== DUF538 family protein (GLYMA_03G230600), Glycine max [I1JR44] ==

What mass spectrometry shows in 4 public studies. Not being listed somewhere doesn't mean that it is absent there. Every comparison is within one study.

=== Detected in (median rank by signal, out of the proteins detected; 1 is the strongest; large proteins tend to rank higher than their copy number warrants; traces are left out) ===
leaf	no. 1300 of 4500 (2 studies, 1100 to 1500)
radicle	no. 1800 of 3100 (1 study)
root	no. 2600 of 5500 (1 study)